# Chlorocebus sabaeus RAB34, member RAS oncogene family (RAB34)

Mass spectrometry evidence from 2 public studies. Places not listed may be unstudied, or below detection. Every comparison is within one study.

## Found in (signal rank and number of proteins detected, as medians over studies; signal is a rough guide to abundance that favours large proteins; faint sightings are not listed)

  COS-7 cells; rank 2800 of 7900 (1 study)
  Vero E6 cells; rank 3100 of 6100 (1 study)
  Vero E6 cells (Chlorocebus sabaeus with Severe acute respiratory syndrome coronavirus 2); rank 3200 of 6100 (1 study)